**Protein content of human PH5CH immortalised hepatocytes after six weeks of mock culture (rows 1–241 of 7720)**

PH5CH is a non-neoplastic human hepatocyte line immortalised with SV40 large T antigen. These cells are the control arm of a long-term selection experiment. They were passaged for six weeks without interferon alongside cultures kept in interferon-beta, then grown for nine more days before whole-cell lysates were analysed by label-free data-independent mass spectrometry.

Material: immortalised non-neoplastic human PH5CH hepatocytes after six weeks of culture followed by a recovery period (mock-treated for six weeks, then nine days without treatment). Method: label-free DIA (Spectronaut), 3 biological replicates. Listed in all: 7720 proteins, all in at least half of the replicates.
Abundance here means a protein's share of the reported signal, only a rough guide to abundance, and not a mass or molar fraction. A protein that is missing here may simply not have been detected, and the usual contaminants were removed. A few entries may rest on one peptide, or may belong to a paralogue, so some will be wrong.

| Rank | Symbol | Description | Share (ppm) |
| --- | --- | --- | --- |
| 1 | H4C1 | Histone H4 | 57000 |
| 2 | ACTB | Actin, cytoplasmic 1 | 56000 |
| 3 | H2BC12/H2BC4 | Histone H2B type 1-K | 28000 |
| 4 | H2AC4/H2AC25 | Histone H2A type 1-B/E | 23000 |
| 5 | EEF1A1 | Elongation factor 1-alpha 1 | 20000 |
| 6 | H3C15 | Histone H3.2 | 20000 |
| 7 | HSPA1A/HSPA1B | Heat shock 70 kDa protein 1A | 14000 |
| 8 | GAPDH | Glyceraldehyde-3-phosphate dehydrogenase | 11000 |
| 9 | H1-4 | Histone H1.4 | 11000 |
| 10 | UBB/UBC | Polyubiquitin-B | 10000 |
| 11 | ENO1 | Alpha-enolase | 9600 |
| 12 | HSP90AB1 | Heat shock protein HSP 90-beta | 9400 |
| 13 | TUBB4B | Tubulin beta-4B chain | 8600 |
| 14 | HSPA6 | Heat shock 70 kDa protein 6 | 8200 |
| 15 | TUBB | Tubulin beta chain | 7200 |
| 16 | ANXA2 | Annexin A2 | 7100 |
| 17 | TUBA1B | Tubulin alpha-1B chain | 7100 |
| 18 | PKM | Pyruvate kinase PKM | 6000 |
| 19 | H1-5 | Histone H1.5 | 5800 |
| 20 | KRT7 | Keratin, type II cytoskeletal 7 | 5600 |
| 21 | LDHA | L-lactate dehydrogenase A chain | 5600 |
| 22 | PRDX1 | Peroxiredoxin-1 | 5000 |
| 23 | PFN1 | Profilin-1 | 5000 |
| 24 | HNRNPA2B1 | Heterogeneous nuclear ribonucleoproteins A2/B1 | 4800 |
| 25 | YWHAZ | 14-3-3 protein zeta/delta | 4700 |
| 26 | HSPA8 | Heat shock cognate 71 kDa protein | 4600 |
| 27 | RPS18 | Small ribosomal subunit protein uS13 | 4500 |
| 28 | YWHAB | 14-3-3 protein beta/alpha | 3900 |
| 29 | ANXA5 | Annexin A5 | 3700 |
| 30 | NPM1 | Nucleophosmin | 3700 |
| 31 | PPIA | Peptidyl-prolyl cis-trans isomerase A | 3600 |
| 32 | TUBA3C/TUBA3D | Tubulin alpha-3C chain | 3500 |
| 33 | HNRNPK | Heterogeneous nuclear ribonucleoprotein K | 3400 |
| 34 | CFL1 | Cofilin-1 | 3400 |
| 35 | HSPA2 | Heat shock-related 70 kDa protein 2 | 3200 |
| 36 | RPL6 | Large ribosomal subunit protein eL6 | 3200 |
| 37 | HSPB1 | Heat shock protein beta-1 | 3200 |
| 38 | KRT8 | Keratin, type II cytoskeletal 8 | 3100 |
| 39 | HSPE1 | 10 kDa heat shock protein, mitochondrial | 2900 |
| 40 | EIF4A1 | Eukaryotic initiation factor 4A-I | 2800 |
| 41 | NCL | Nucleolin | 2800 |
| 42 | KRT19 | Keratin, type I cytoskeletal 19 | 2800 |
| 43 | PKLR | Pyruvate kinase PKLR | 2700 |
| 44 | ENO2 | Gamma-enolase | 2600 |
| 45 | CLIC1 | Chloride intracellular channel protein 1 | 2600 |
| 46 | EEF2 | Elongation factor 2 | 2500 |
| 47 | AHNAK2 | Protein AHNAK2 | 2400 |
| 48 | ALDOA | Fructose-bisphosphate aldolase A | 2400 |
| 49 | ACTA2 | Actin, aortic smooth muscle | 2400 |
| 50 | NME2 | Nucleoside diphosphate kinase B | 2300 |
| 51 | RAN | GTP-binding nuclear protein Ran | 2300 |
| 52 | HNRNPC | Heterogeneous nuclear ribonucleoproteins C1/C2 | 2300 |
| 53 | PDIA3 | Protein disulfide-isomerase A3 | 2200 |
| 54 | EEF1D | Elongation factor 1-delta | 2100 |
| 55 | STIP1 | Stress-induced-phosphoprotein 1 | 2100 |
| 56 | EEF1G | Elongation factor 1-gamma | 2100 |
| 57 | ATP5F1A | ATP synthase F(1) complex subunit alpha, mitochondrial | 2100 |
| 58 | LMNA | Prelamin-A/C | 1900 |
| 59 | RPLP2 | Large ribosomal subunit protein P2 | 1900 |
| 60 | RPS16 | Small ribosomal subunit protein uS9 | 1900 |
| 61 | TPI1 | Triosephosphate isomerase | 1900 |
| 62 | HSPD1 | 60 kDa heat shock protein, mitochondrial | 1800 |
| 63 | KRT18 | Keratin, type I cytoskeletal 18 | 1800 |
| 64 | HSP90AA1 | Heat shock protein HSP 90-alpha | 1800 |
| 65 | PGK1 | Phosphoglycerate kinase 1 | 1700 |
| 66 | RPS25 | Small ribosomal subunit protein eS25 | 1700 |
| 67 | SLC25A5 | ADP/ATP translocase 2 | 1700 |
| 68 | RPS9 | Small ribosomal subunit protein uS4 | 1700 |
| 69 | RPL11 | Large ribosomal subunit protein uL5 | 1700 |
| 70 | RDX | Radixin | 1700 |
| 71 | HSP90B1 | Endoplasmin | 1700 |
| 72 | RPS3 | Small ribosomal subunit protein uS3 | 1700 |
| 73 | RPL7 | Large ribosomal subunit protein uL30 | 1600 |
| 74 | HSPA5 | Endoplasmic reticulum chaperone BiP | 1600 |
| 75 | HSPA9 | Stress-70 protein, mitochondrial | 1600 |
| 76 | TPM4 | Tropomyosin alpha-4 chain | 1500 |
| 77 | TKT | Transketolase | 1500 |
| 78 | RPL13 | Large ribosomal subunit protein eL13 | 1500 |
| 79 | HNRNPU | Heterogeneous nuclear ribonucleoprotein U | 1500 |
| 80 | RPL7A | Large ribosomal subunit protein eL8 | 1500 |
| 81 | RPS2 | Small ribosomal subunit protein uS5 | 1500 |
| 82 | RPL12 | Large ribosomal subunit protein uL11 | 1500 |
| 83 | VIM | Vimentin | 1400 |
| 84 | AHCY | Adenosylhomocysteinase | 1400 |
| 85 | PABPC1 | Polyadenylate-binding protein 1 | 1400 |
| 86 | TAGLN2 | Transgelin-2 | 1300 |
| 87 | H1-2 | Histone H1.2 | 1300 |
| 88 | TMSB4X | Thymosin beta-4 | 1300 |
| 89 | HNRNPA1 | Heterogeneous nuclear ribonucleoprotein A1 | 1300 |
| 90 | PRKDC | DNA-dependent protein kinase catalytic subunit | 1300 |
| 91 | ABCB6 | ATP-binding cassette sub-family B member 6 | 1300 |
| 92 | SRSF6 | Serine/arginine-rich splicing factor 6 | 1300 |
| 93 | CAPZA1 | F-actin-capping protein subunit alpha-1 | 1300 |
| 94 | RPL13A | Large ribosomal subunit protein uL13 | 1200 |
| 95 | PRDX6 | Peroxiredoxin-6 | 1200 |
| 96 | RPL26 | Large ribosomal subunit protein uL24 | 1200 |
| 97 | ACTG1 | Actin, cytoplasmic 2 | 1200 |
| 98 | RPS3A | Small ribosomal subunit protein eS1 | 1200 |
| 99 | H2AC20 | Histone H2A type 2-C | 1100 |
| 100 | EEF1B2 | Elongation factor 1-beta | 1100 |
| 101 | SRSF3 | Serine/arginine-rich splicing factor 3 | 1100 |
| 102 | DDX5 | Probable ATP-dependent RNA helicase DDX5 | 1100 |
| 103 | RPL14 | Large ribosomal subunit protein eL14 | 1100 |
| 104 | ACTN1 | Alpha-actinin-1 | 1100 |
| 105 | SRSF1 | Serine/arginine-rich splicing factor 1 | 1100 |
| 106 | MYL6 | Myosin light polypeptide 6 | 1100 |
| 107 | RPS20 | Small ribosomal subunit protein uS10 | 1100 |
| 108 | CDC37 | Hsp90 co-chaperone Cdc37 | 1100 |
| 109 | MYL6B | Myosin light chain 6B | 1100 |
| 110 | RPS14 | Small ribosomal subunit protein uS11 | 1100 |
| 111 | EIF5A | Eukaryotic translation initiation factor 5A-1 | 1000 |
| 112 | U2SURP | U2 snRNP-associated SURP motif-containing protein | 1000 |
| 113 | RPL22 | Large ribosomal subunit protein eL22 | 1000 |
| 114 | CCT3 | T-complex protein 1 subunit gamma | 1000 |
| 115 | MIF | Macrophage migration inhibitory factor | 1000 |
| 116 | SET | Protein SET | 1000 |
| 117 | LGALS1 | Galectin-1 | 990 |
| 118 | RPS4X | Small ribosomal subunit protein eS4, X isoform | 990 |
| 119 | RPS28 | Small ribosomal subunit protein eS28 | 990 |
| 120 | PCNA | Proliferating cell nuclear antigen | 980 |
| 121 | CSE1L | Exportin-2 | 970 |
| 122 | CCT8 | T-complex protein 1 subunit theta | 960 |
| 123 | TMSB10 | Thymosin beta-10 | 950 |
| 124 | RPL34 | Large ribosomal subunit protein eL34 | 950 |
| 125 | PHB1 | Prohibitin 1 | 950 |
| 126 | LASP1 | LIM and SH3 domain protein 1 | 940 |
| 127 | HERC4 | Probable E3 ubiquitin-protein ligase HERC4 | 940 |
| 128 | CS | Citrate synthase, mitochondrial | 940 |
| 129 | VCP | Transitional endoplasmic reticulum ATPase | 930 |
| 130 | RPL27 | Large ribosomal subunit protein eL27 | 930 |
| 131 | MDH2 | Malate dehydrogenase, mitochondrial | 930 |
| 132 | RPS13 | Small ribosomal subunit protein uS15 | 930 |
| 133 | YWHAE | 14-3-3 protein epsilon | 930 |
| 134 | ATP5F1B | ATP synthase F(1) complex subunit beta, mitochondrial | 920 |
| 135 | RPL18 | Large ribosomal subunit protein eL18 | 910 |
| 136 | LRRC59 | Leucine-rich repeat-containing protein 59 | 910 |
| 137 | RPL27A | Large ribosomal subunit protein uL15 | 910 |
| 138 | RPL15 | Large ribosomal subunit protein eL15 | 900 |
| 139 | DAG1 | Dystroglycan 1 | 900 |
| 140 | FLNA | Filamin-A | 900 |
| 141 | ST13 | Hsc70-interacting protein | 900 |
| 142 | RPLP0 | Large ribosomal subunit protein uL10 | 890 |
| 143 | RPS21 | Small ribosomal subunit protein eS21 | 880 |
| 144 | UBE2V1 | Ubiquitin-conjugating enzyme E2 variant 1 | 880 |
| 145 | RPL35A | Large ribosomal subunit protein eL33 | 870 |
| 146 | RPL10A | Large ribosomal subunit protein uL1 | 870 |
| 147 | RPL4 | Large ribosomal subunit protein uL4 | 860 |
| 148 | RPS12 | Small ribosomal subunit protein eS12 | 850 |
| 149 | RPS10 | Small ribosomal subunit protein eS10 | 830 |
| 150 | LDHB | L-lactate dehydrogenase B chain | 830 |
| 151 | XRCC5 | X-ray repair cross-complementing protein 5 | 830 |
| 152 | VDAC2 | Non-selective voltage-gated ion channel VDAC2 | 830 |
| 153 | NONO | Non-POU domain-containing octamer-binding protein | 820 |
| 154 | HNRNPM | Heterogeneous nuclear ribonucleoprotein M | 820 |
| 155 | RACK1 | Small ribosomal subunit protein RACK1 | 820 |
| 156 | RAB11A | Ras-related protein Rab-11A | 820 |
| 157 | TUFM | Elongation factor Tu, mitochondrial | 810 |
| 158 | SRSF2 | Serine/arginine-rich splicing factor 2 | 800 |
| 159 | RPS15A | Small ribosomal subunit protein uS8 | 790 |
| 160 | DHX9 | ATP-dependent RNA helicase A | 790 |
| 161 | UBE2N | Ubiquitin-conjugating enzyme E2 N | 790 |
| 162 | CANX | Calnexin | 790 |
| 163 | YWHAG | 14-3-3 protein gamma | 780 |
| 164 | CLTC | Clathrin heavy chain 1 | 780 |
| 165 | PRKCSH | Glucosidase 2 subunit beta | 770 |
| 166 | RPL29 | Large ribosomal subunit protein eL29 | 770 |
| 167 | MTHFD1 | C-1-tetrahydrofolate synthase, cytoplasmic | 770 |
| 168 | RPS19 | Small ribosomal subunit protein eS19 | 770 |
| 169 | STMN1 | Stathmin | 760 |
| 170 | AHNAK | Neuroblast differentiation-associated protein AHNAK | 760 |
| 171 | HSP90B2P | Putative endoplasmin-like protein | 760 |
| 172 | SND1 | Staphylococcal nuclease domain-containing protein 1 | 760 |
| 173 | ACTBL2 | Beta-actin-like protein 2 | 750 |
| 174 | PSMA4 | Proteasome subunit alpha type-4 | 750 |
| 175 | CALR | Calreticulin | 740 |
| 176 | PA2G4 | Proliferation-associated protein 2G4 | 740 |
| 177 | RPL5 | Large ribosomal subunit protein uL18 | 740 |
| 178 | PHB2 | Prohibitin-2 | 740 |
| 179 | RPSA | Small ribosomal subunit protein uS2 | 730 |
| 180 | PGAM1 | Phosphoglycerate mutase 1 | 730 |
| 181 | PDIA6 | Protein disulfide-isomerase A6 | 720 |
| 182 | RPL17 | Large ribosomal subunit protein uL22 | 720 |
| 183 | HNRNPH1 | Heterogeneous nuclear ribonucleoprotein H | 720 |
| 184 | SRSF7 | Serine/arginine-rich splicing factor 7 | 720 |
| 185 | NAP1L1 | Nucleosome assembly protein 1-like 1 | 720 |
| 186 | KHSRP | Far upstream element-binding protein 2 | 710 |
| 187 | RPS8 | Small ribosomal subunit protein eS8 | 710 |
| 188 | RPLP1 | Large ribosomal subunit protein P1 | 700 |
| 189 | H3-7 | Histone H3-7 | 690 |
| 190 | RPL3 | Large ribosomal subunit protein uL3 | 690 |
| 191 | PSMA7 | Proteasome subunit alpha type-7 | 680 |
| 192 | MTHFSD | Methenyltetrahydrofolate synthase domain-containing protein | 670 |
| 193 | SLC3A2 | Amino acid transporter heavy chain SLC3A2 | 670 |
| 194 | VDAC1 | Non-selective voltage-gated ion channel VDAC1 | 670 |
| 195 | FEN1 | Flap endonuclease 1 | 670 |
| 196 | EIF2S1 | Eukaryotic translation initiation factor 2 subunit 1 | 670 |
| 197 | PTMS | Parathymosin | 670 |
| 198 | TRIM28 | Transcription intermediary factor 1-beta | 660 |
| 199 | PCBP2 | Poly(rC)-binding protein 2 | 660 |
| 200 | DDX39B | Spliceosome RNA helicase DDX39B | 660 |
| 201 | CCT6A | T-complex protein 1 subunit zeta | 660 |
| 202 | IL18R1 | Interleukin-18 receptor 1 | 660 |
| 203 | SFPQ | Splicing factor, proline- and glutamine-rich | 650 |
| 204 | KPNB1 | Importin subunit beta-1 | 640 |
| 205 | EZR | Ezrin | 640 |
| 206 | RPL8 | Large ribosomal subunit protein uL2 | 630 |
| 207 | DDX3X | ATP-dependent RNA helicase DDX3X | 630 |
| 208 | HSPH1 | Heat shock protein 105 kDa | 620 |
| 209 | PHGDH | D-3-phosphoglycerate dehydrogenase | 610 |
| 210 | CTSD | Cathepsin D | 610 |
| 211 | PAICS | Bifunctional phosphoribosylaminoimidazole carboxylase/phosphoribosylaminoimidazole succinocarboxamide synthetase | 610 |
| 212 | GSTO1 | Glutathione S-transferase omega-1 | 610 |
| 213 | H2BC20P/H2BC19P | Putative histone H2B type 2-C | 600 |
| 214 | PSMB6 | Proteasome subunit beta type-6 | 600 |
| 215 | NACA | Nascent polypeptide-associated complex subunit alpha, muscle-specific form | 590 |
| 216 | KPNA2 | Importin subunit alpha-1 | 570 |
| 217 | FUS | RNA-binding protein FUS | 570 |
| 218 | S100A6 | Protein S100-A6 | 570 |
| 219 | UBA1 | Ubiquitin-like modifier-activating enzyme 1 | 570 |
| 220 | WDR1 | WD repeat-containing protein 1 | 570 |
| 221 | DSTN | Destrin | 570 |
| 222 | ATP1A1 | Sodium/potassium-transporting ATPase subunit alpha-1 | 570 |
| 223 | RPS23 | Small ribosomal subunit protein uS12 | 560 |
| 224 | YWHAQ | 14-3-3 protein theta | 560 |
| 225 | LMNB1 | Lamin-B1 | 560 |
| 226 | PDIA4 | Protein disulfide-isomerase A4 | 560 |
| 227 | SNRPD3 | Small nuclear ribonucleoprotein Sm D3 | 550 |
| 228 | PPIB | Peptidyl-prolyl cis-trans isomerase B | 550 |
| 229 | FASN | Fatty acid synthase | 550 |
| 230 | RPL31 | Large ribosomal subunit protein eL31 | 550 |
| 231 | RPL35 | Large ribosomal subunit protein uL29 | 550 |
| 232 | CAP1 | Adenylyl cyclase-associated protein 1 | 550 |
| 233 | RPS11 | Small ribosomal subunit protein uS17 | 540 |
| 234 | TARS1 | Threonine--tRNA ligase 1, cytoplasmic | 540 |
| 235 | HNRNPDL | Heterogeneous nuclear ribonucleoprotein D-like | 540 |
| 236 | MYL12B/MYL12A | Myosin regulatory light chain 12B | 540 |
| 237 | XRCC6 | X-ray repair cross-complementing protein 6 | 540 |
| 238 | ILF3 | Interleukin enhancer-binding factor 3 | 540 |
| 239 | P4HB | Protein disulfide-isomerase | 540 |
| 240 | TCP1 | T-complex protein 1 subunit alpha | 540 |
| 241 | VAT1 | Synaptic vesicle membrane protein VAT-1 homolog | 530 |

Histones, cytoplasmic actin, elongation factor 1-alpha, glycolytic enzymes (GAPDH, ENO1, PKM, LDHA) and chaperones make up most of the top of the list, as expected for a proliferating cultured line. The simple-epithelial keratins KRT8, KRT7 and KRT19 are prominent. The values are summed intensities rather than molar amounts, so larger proteins tend to rank higher. The replicates are repeats of one mock-treated population, not independent cultures.